**Gallus gallus WD repeat and FYVE domain containing 1 (WDFY1)**

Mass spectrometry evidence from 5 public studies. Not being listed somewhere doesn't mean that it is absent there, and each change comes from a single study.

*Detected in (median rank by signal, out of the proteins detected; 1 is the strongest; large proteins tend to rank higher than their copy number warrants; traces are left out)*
brain  no. 1800 of 6300 (1 study)
bursa of Fabricius (Gallus gallus with Reticuloendotheliosis virus)  no. 2000 of 5600 (1 study)
liver  no. 2500 of 5300 (1 study)
midbrain  no. 3400 of 5800 (1 study)
DT40 cells  no. 4300 of 6100 (1 study)